Title: IST1 (IST1 factor associated with ESCRT-III), Chlorocebus sabaeus

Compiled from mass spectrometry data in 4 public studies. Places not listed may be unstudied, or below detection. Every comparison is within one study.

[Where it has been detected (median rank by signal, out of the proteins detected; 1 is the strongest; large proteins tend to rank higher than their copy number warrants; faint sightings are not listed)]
Vero E6 cells — #720 of 5100 (2 studies, 480 to 950)
Vero E6 cells (Chlorocebus sabaeus with Severe acute respiratory syndrome coronavirus 2) — #920 of 4400 (3 studies, 600 to 1300)
COS-7 cells — #2200 of 7900 (1 study)